Fibronectin leucine rich transmembrane protein 2 (FLRT2) in Sus scrofa

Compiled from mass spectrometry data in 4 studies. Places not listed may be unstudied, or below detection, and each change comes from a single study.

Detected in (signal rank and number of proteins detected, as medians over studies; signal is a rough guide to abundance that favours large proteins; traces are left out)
- pancreas — no. 2500 of 6500 (2 studies, 1700 to 3200)
- anterior pituitary cells — no. 4200 of 6400 (1 study)
- pancreatic ductal organoids — no. 5700 of 8300 (1 study)